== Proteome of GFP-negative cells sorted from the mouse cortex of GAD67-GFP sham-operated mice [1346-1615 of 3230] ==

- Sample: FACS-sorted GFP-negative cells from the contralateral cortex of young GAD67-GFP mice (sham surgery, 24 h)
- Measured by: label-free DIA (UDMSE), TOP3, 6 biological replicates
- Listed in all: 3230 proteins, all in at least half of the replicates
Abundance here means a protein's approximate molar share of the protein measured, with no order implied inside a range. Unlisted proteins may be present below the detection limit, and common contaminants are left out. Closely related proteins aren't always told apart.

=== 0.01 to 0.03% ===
ATP-binding cassette sub-family A member 9 (Abca9); Phosphatidylcholine translocator ABCB4 (Abcb4); ATP-binding cassette sub-family D member 3 (Abcd3); ATP-binding cassette sub-family E member 1 (Abce1); Acetyl-CoA carboxylase 2 (Acacb); Complex I assembly factor ACAD9, mitochondrial (Acad9); Cytosolic acyl coenzyme A thioester hydrolase (Acot7); Low molecular weight phosphotyrosine protein phosphatase (Acp1).
Acetyl-coenzyme A synthetase 2-like, mitochondrial (Acss1); Alpha-actinin-3 (Actn3); Alpha-adducin (Add1); Gamma-adducin (Add3); Adhesion G-protein coupled receptor V1 (Adgrv1); ADP-ribosylhydrolase ARH3 (Adprs); Activator of 90 kDa heat shock protein ATPase homolog 1 (Ahsa1); Albumin (Alb).
Delta-1-pyrroline-5-carboxylate synthase (Aldh18a1); Aldehyde dehydrogenase 1A1 (Aldh1a1); Alpha-aminoadipic semialdehyde dehydrogenase (Aldh7a1); Aly/REF export factor 2 (Alyref2); Ankyrin-2 (Ank2); AP-2 complex subunit sigma (Ap2s1); Amyloid beta A4 precursor protein-binding family B member 1-interacting protein (Apbb1ip); Adenomatous polyposis coli protein (Apc).
Methylthioribulose-1-phosphate dehydratase (Apip); Adipocyte plasma membrane-associated protein (Apmap); MICOS complex subunit Mic26 (Apoo); MICOS complex subunit Mic27 (Apool); Aquaporin-4 (Aqp4); ADP-ribosylation factor GTPase-activating protein 2 (Arfgap2); Rho GTPase-activating protein 1 (Arhgap1); ADP-ribosylation factor-like protein 8B (Arl8b).
Histone-lysine N-methyltransferase ASH1L (Ash1l); Sodium/potassium-transporting ATPase subunit alpha-3 (Atp1a3); Sarcoplasmic/endoplasmic reticulum calcium ATPase 1 (Atp2a1); V-type proton ATPase subunit H (Atp6v1h); Phospholipid-transporting ATPase ID (Atp8b2); Ataxin-10 (Atxn10); Transcription factor TFIIIB component B'' homolog (Bdp1); Bridge-like lipid transfer protein family member 1 (Bltp1).
Breast cancer metastasis-suppressor 1-like protein (Brms1l); eIF5-mimic protein 2 (Bzw1); Complement C4-B (C4b); Caspase-3 (Casp3); Coiled-coil domain-containing protein 178 (Ccdc178); CD180 antigen (Cd180); Macrosialin (Cd68); Serine/threonine-protein kinase MRCK beta (Cdc42bpb).
Phosphatidate cytidylyltransferase 2 (Cds2); Cadherin EGF LAG seven-pass G-type receptor 2 (Celsr2); Cilia- and flagella-associated protein 58 (Cfap58); Calponin-3 (Cnn3); Protein canopy homolog 3 (Cnpy3); COP9 signalosome complex subunit 2 (Cops2); COP9 signalosome complex subunit 8 (Cops8); Carnitine O-palmitoyltransferase 2, mitochondrial (Cpt2).
Cysteine-rich protein 2 (Crip2); Dihydropyrimidinase-related protein 1 (Crmp1); Tyrosine-protein kinase CSK (Csk); Cystatin-B (Cstb); Cleavage stimulation factor subunit 2 (Cstf2); C-terminal-binding protein 2 (Ctbp2); Catenin alpha-1 (Ctnna1); Putative hydrolase DDAH2 (Ddah2).
DNA damage-binding protein 1 (Ddb1); Density-regulated protein (Denr); Dehydrogenase/reductase SDR family member 1 (Dhrs1); Dynein axonemal heavy chain 12 (Dnah12); Dynein axonemal heavy chain 2 (Dnah2); Dynamin-1-like protein (Dnm1l); Dedicator of cytokinesis protein 9 (Dock9); Dipeptidyl peptidase 3 (Dpp3).
Dual specificity protein phosphatase 3 (Dusp3); Dynein light chain roadblock-type 1 (Dynlrb1); Elongation factor 1-alpha 2 (Eef1a2); Eukaryotic translation initiation factor 3 subunit E (Eif3e); Eukaryotic translation initiation factor 4 gamma 2 (Eif4g2); ER membrane protein complex subunit 1 (Emc1); ER membrane protein complex subunit 3 (Emc3); Emerin (Emd).
Echinoderm microtubule-associated protein-like 4 (Eml4); Endoplasmic reticulum aminopeptidase 1 (Erap1); Ena/VASP-like protein (Evl); Junctional adhesion molecule A (F11r); Protein FAM135A (Fam135a); Protein FAM162A (Fam162a); Protein FAM50A (Fam50a); Protein FAM98B (Fam98b).
FYVE, RhoGEF and PH domain-containing protein 2 (Fgd2); GRIP and coiled-coil domain-containing protein 1 (Gcc1); Stalled ribosome sensor GCN1 (Gcn1); Glutaredoxin-3 (Glrx3); Glia maturation factor gamma (Gmfg); Guanine nucleotide-binding protein G(q) subunit alpha (Gnaq); Golgin subfamily A member 3 (Golga3); Eukaryotic peptide chain release factor GTP-binding subunit ERF3A (Gspt1).
Glutathione S-transferase Mu 7 (Gstm7); Glutathione S-transferase P 2 (Gstp2); Maleylacetoacetate isomerase (Gstz1); Hemoglobin subunit beta-2 (Hbb-b2); Histone H2B type 1-P (Hist1h2bp); High mobility group protein HMG-I/HMG-Y (Hmga1); High mobility group protein B3 (Hmgb3); Isocitrate dehydrogenase [NAD] subunit gamma 1, mitochondrial (Idh3g).
Intraflagellar transport protein 172 homolog (Ift172); Protein Red (Ik); Pro-interleukin-16 (Il16); Importin-5 (Ipo5); Integrin alpha-M (Itgam); Inositol 1,4,5-trisphosphate-gated calcium channel ITPR1 (Itpr1); Inositol 1,4,5-trisphosphate-gated calcium channel ITPR2 (Itpr2); Lysine-specific demethylase 5A (Kdm5a).
KH domain-containing, RNA-binding, signal transduction-associated protein 3 (Khdrbs3); Kinesin-like protein KIF16B (Kif16b); Kinesin-like protein KIF2A (Kif2a); Importin subunit alpha-7 (Kpna6); Serine beta-lactamase-like protein LACTB, mitochondrial (Lactb); Laminin subunit alpha-3 (Lama3); Laminin subunit gamma-1 (Lamc1); Lysosome-associated membrane glycoprotein 2 (Lamp2).
Mitochondrial proton/calcium exchanger protein (Letm1); Protein ERGIC-53 (Lman1); Vesicular integral-membrane protein VIP36 (Lman2); Lysophospholipid acyltransferase 5 (Lpcat3); Leucine-rich repeat and calponin homology domain-containing protein 1 (Lrch1); Leucine-rich repeat-containing protein 59 (Lrrc59); Microtubule-associated protein 1B (Map1b); Microtubule-associated protein 2 (Map2).
Mitogen-activated protein kinase kinase kinase 5 (Map3k5); MAP7 domain-containing protein 3 (Map7d3); DNA replication licensing factor MCM6 (Mcm6); Meiosis-specific nuclear structural protein 1 (Mns1); MOB kinase activator 1B (Mob1b); S-methyl-5'-thioadenosine phosphorylase (Mtap); Microtubule cross-linking factor 3 (Mtcl3); Exosome RNA helicase MTR4 (Mtrex).
E3 ubiquitin-protein ligase MYCBP2 (Mycbp2); MYG1 exonuclease (Myg1); Myosin-7B (Myh7b); Myosin regulatory light polypeptide 9 (Myl9); Unconventional myosin-XVIIIa (Myo18a); Unconventional myosin-Ie (Myo1e); N-acetylneuraminate-9-phosphate synthase (Nans); Nuclear cap-binding protein subunit 1 (Ncbp1).
Nuclear cap-binding protein subunit 2 (Ncbp2); Nuclear cap-binding protein subunit 3 (Ncbp3); BOS complex subunit NCLN (Ncln); Nuclear receptor coactivator 5 (Ncoa5); NADH dehydrogenase [ubiquinone] 1 alpha subcomplex subunit 7 (Ndufa7); NADH dehydrogenase [ubiquinone] 1 beta subcomplex subunit 8, mitochondrial (Ndufb8); NADH dehydrogenase [ubiquinone] iron-sulfur protein 4, mitochondrial (Ndufs4); Adaptin ear-binding coat-associated protein 2 (Necap2).
Neurofilament heavy polypeptide (Nefh); Nuclear factor 1 A-type (Nfia); Na(+)/H(+) exchange regulatory cofactor NHE-RF1 (Nherf1); Na(+)/H(+) exchange regulatory cofactor NHE-RF2 (Nherf2); Protein NipSnap homolog 2 (Nipsnap2); Nuclear migration protein nudC (Nudc); Tudor-interacting repair regulator protein (Nudt16l1); Nuclear pore complex protein Nup155 (Nup155).
Nuclear pore membrane glycoprotein 210 (Nup210); Nuclear pore complex protein Nup54 (Nup54); Nuclear RNA export factor 1 (Nxf1); Ornithine aminotransferase, mitochondrial (Oat); Dynamin-like GTPase OPA1, mitochondrial (Opa1); Protein kinase C and casein kinase substrate in neurons protein 2 (Pacsin2); Serine/threonine-protein kinase PAK 2 (Pak2); Paralemmin-1 (Palm).
Poly(rC)-binding protein 3 (Pcbp3); Programmed cell death protein 6 (Pdcd6); Sister chromatid cohesion protein PDS5 homolog B (Pds5b); Prefoldin subunit 6 (Pfdn6); E3 SUMO-protein ligase PIAS4 (Pias4); Phosphatidylinositol 5-phosphate 4-kinase type-2 alpha (Pip4k2a); Polymerase delta-interacting protein 3 (Poldip3); DNA-directed RNA polymerases I, II, and III subunit RPABC1 (Polr2e).
NADPH--cytochrome P450 reductase (Por); Inorganic pyrophosphatase (Ppa1); Inorganic pyrophosphatase 2, mitochondrial (Ppa2); Peptidyl-prolyl cis-trans isomerase-like 1 (Ppil1); Protein phosphatase 1G (Ppm1g); Nuclear inhibitor of protein phosphatase 1 (Ppp1r8); Protein phosphatase 3 catalytic subunit alpha (Ppp3ca); Protein regulator of cytokinesis 1 (Prc1).
Prolyl endopeptidase (Prep); cAMP-dependent protein kinase type II-alpha regulatory subunit (Prkar2a); Protein kinase C delta type (Prkcd); Proline dehydrogenase 1, mitochondrial (Prodh); Proteasome subunit beta type-5 (Psmb5); 26S proteasome non-ATPase regulatory subunit 1 (Psmd1); 26S proteasome non-ATPase regulatory subunit 7 (Psmd7); 26S proteasome non-ATPase regulatory subunit 8 (Psmd8).
Prostaglandin E synthase 2 (Ptges2); Ras-related protein Rab-18 (Rab18); Ras-related protein Rab-21 (Rab21); Ras-related protein Rab-5B (Rab5b); Ras-related protein Rab-8A (Rab8a); Ras-related protein Ral-B (Ralb); Ral GTPase-activating protein subunit alpha-2 (Ralgapa2); RNA-binding protein 12 (Rbm12).
Splicing factor 45 (Rbm17); Reticulocalbin-1 (Rcn1); CapZ-interacting protein (Rcsd1); Protein RER1 (Rer1); Rho-associated protein kinase 2 (Rock2); Large ribosomal subunit protein eL29 (Rpl29); Large ribosomal subunit protein eL30 (Rpl30); Small ribosomal subunit protein uS12 (Rps23).
Ribosomal protein S6 kinase alpha-1 (Rps6ka1); Ras-related protein R-Ras (Rras); Ras suppressor protein 1 (Rsu1); Serine--tRNA ligase, cytoplasmic (Sars1); Sec1 family domain-containing protein 1 (Scfd1); Sodium channel protein type 5 subunit alpha (Scn5a); Protein transport protein Sec23A (Sec23a); Semaphorin-3F (Sema3f).
Septin-8 (Septin8); Septin-9 (Septin9); Splicing factor 3B subunit 4 (Sf3b4); Small glutamine-rich tetratricopeptide repeat-containing protein alpha (Sgta); SH3 domain-binding protein 1 (Sh3bp1); Mitochondrial glutamate carrier 2 (Slc25a18); SAFB-like transcription modulator (Sltm); SWI/SNF-related matrix-associated actin-dependent regulator of chromatin subfamily A member 2 (Smarca2).
SWI/SNF-related matrix-associated actin-dependent regulator of chromatin subfamily B member 1 (Smarcb1); Structural maintenance of chromosomes flexible hinge domain-containing protein 1 (Smchd1); SNW domain-containing protein 1 (Snw1); Sorting nexin-6 (Snx6); Signal peptidase complex subunit 3 (Spcs3); Sepiapterin reductase (Spr); Spectrin alpha chain, erythrocytic 1 (Spta1); SLIT-ROBO Rho GTPase-activating protein 2 (Srgap2).
Signal recognition particle subunit SRP68 (Srp68); Signal recognition particle 9 kDa protein (Srp9); Dolichyl-diphosphooligosaccharide--protein glycosyltransferase subunit STT3B (Stt3b); Small ubiquitin-related modifier 3 (Sumo3); Transcription elongation factor SPT5 (Supt5h); Synaptonemal complex protein 1 (Sycp1); Tyrosine-protein kinase SYK (Syk); Tax1-binding protein 3 (Tax1bp3).
Protein timeless homolog (Timeless); Thioredoxin-related transmembrane protein 1 (Tmx1); Protein disulfide-isomerase TMX3 (Tmx3); Tenascin-N (Tnn); Tryptophan 5-hydroxylase 1 (Tph1); TRIO and F-actin-binding protein (Triobp); E3 ubiquitin-protein ligase TRIP12 (Trip12); Tumor protein p53-inducible protein 11 (Trp53i11).
E3 ubiquitin-protein ligase TTC3 (Ttc3); Tubulin beta-6 chain (Tubb6); Gamma-tubulin complex component 6 (Tubgcp6); Twinfilin-1 (Twf1); Ubiquitin-associated protein 2-like (Ubap2l); NEDD8-conjugating enzyme Ubc12 (Ube2m); (E3-independent) E2 ubiquitin-conjugating enzyme UBE2O (Ube2o); Ubiquitin-conjugating enzyme E2 variant 1 (Ube2v1).
Ubiquitin carboxyl-terminal hydrolase isozyme L3 (Uchl3); Ubiquitin carboxyl-terminal hydrolase isozyme L5 (Uchl5); UTP--glucose-1-phosphate uridylyltransferase (Ugp2); UDP-glucuronosyltransferase 1A7 (Ugt1a7); Protein unc-80 homolog (Unc80); Nucleolar pre-ribosomal-associated protein 1 (Urb1); Usherin (Ush2A); Ubiquitin carboxyl-terminal hydrolase 24 (Usp24).
UV-stimulated scaffold protein A (Uvssa); Versican core protein (Vcan); Vacuolar protein sorting-associated protein 26A (Vps26a); WW domain-binding protein 2 (Wbp2); 5'-3' exoribonuclease 2 (Xrn2); DBIRD complex subunit ZNF326 (Znf326).